**SSU ribosomal protein S6P modification protein (Fjoh_2582) in Flavobacterium johnsoniae**

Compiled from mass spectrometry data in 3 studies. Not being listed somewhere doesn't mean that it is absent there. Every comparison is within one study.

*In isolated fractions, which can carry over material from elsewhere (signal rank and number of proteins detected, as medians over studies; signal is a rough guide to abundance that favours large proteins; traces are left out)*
- cultured cells, outer membrane	no. 180 of 1800 (1 study)
- cultured cells, membranes	no. 280 of 1600 (1 study)
- cultured cells, soluble fraction	no. 640 of 2400 (1 study)